== CCDC154 Coiled-coil domain-containing protein 154 in Homo sapiens ==

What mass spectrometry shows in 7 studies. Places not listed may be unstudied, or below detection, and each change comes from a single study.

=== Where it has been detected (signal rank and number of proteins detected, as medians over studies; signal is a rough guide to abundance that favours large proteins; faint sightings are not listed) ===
- MO3.13 cells: rank 880 of 1600 (1 study)
- epidermis: rank 1000 of 1900 (1 study)
- colon organoids: rank 3500 of 7500 (1 study)
- SK-OV-3 cells: rank 3100 of 4800 (1 study)
- induced pluripotent stem cells: rank 4600 of 7300 (1 study)
- iPSC-derived endothelial cells: rank 4600 of 6700 (1 study)

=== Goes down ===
- iPSC 201B7 vs parental dermal fibroblasts [human induced pluripotent stem cells 201B7 vs human dermal fibroblasts HDF1388 in culture]: quantified only in Fibroblasts (n=3)

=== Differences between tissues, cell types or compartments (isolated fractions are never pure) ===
- PC3 vs 22RV1 cells, both vehicle controls in full medium [Homo sapiens]: 2.1-fold higher (n=2)